Probable cyclic di-GMP phosphodiesterase PdeB (pdeB) in Escherichia coli [P77473]

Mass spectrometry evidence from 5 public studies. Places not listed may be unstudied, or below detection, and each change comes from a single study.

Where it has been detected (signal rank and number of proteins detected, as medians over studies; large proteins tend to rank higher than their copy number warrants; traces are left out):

biofilm	#1500 of 2400 (1 study)
cultured cells	#1700 of 2800 (1 study)

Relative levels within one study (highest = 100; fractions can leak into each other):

fractions of cultured cells: membrane vesicles, gradient fraction 4 100, membrane vesicles, gradient fraction 3 97, membrane vesicles, gradient fraction 5 81, membrane vesicles, gradient fraction 2 69, down to membrane vesicles 29

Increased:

Escherichia coli K-12 MG1655 cultures | 5x rnpA49 amplification vs rnpA49 parent, both at 30 C | 1.7× (n=2)
Escherichia coli K-12 MG1655 cultures | 5x rnpA49 amplification vs rnpA49 parent, both at 40 C | 1.9× (n=2)

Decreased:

Escherichia coli K-12 MG1655 cells grown in Gutnick minimal medium and nitrogen-starved for 24 h | hfq deletion vs wild type | 2.5× (n=3)